A0A0D3BAR1 40S ribosomal protein S14 in Brassica oleracea

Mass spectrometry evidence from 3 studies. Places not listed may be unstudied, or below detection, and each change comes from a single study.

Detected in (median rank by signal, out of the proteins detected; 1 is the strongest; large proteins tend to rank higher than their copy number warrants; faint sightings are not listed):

  leaf | #140 of 5200 (1 study)
  seedling | #48 of 120 (1 study)
  fermented cabbage (microbial community with Brassica oleracea) | #160 of 1000 (1 study)